Neurospora crassa NCU11288 – Probable Xaa-Pro aminopeptidase NCU11288

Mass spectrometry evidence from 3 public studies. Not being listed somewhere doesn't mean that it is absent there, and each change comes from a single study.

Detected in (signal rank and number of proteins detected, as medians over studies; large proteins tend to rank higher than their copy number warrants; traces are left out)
* mycelium; #500 of 3600 (1 study)
* conidia; #530 of 3600 (1 study)
* cultured cells; #730 of 3200 (2 studies, 590 to 870)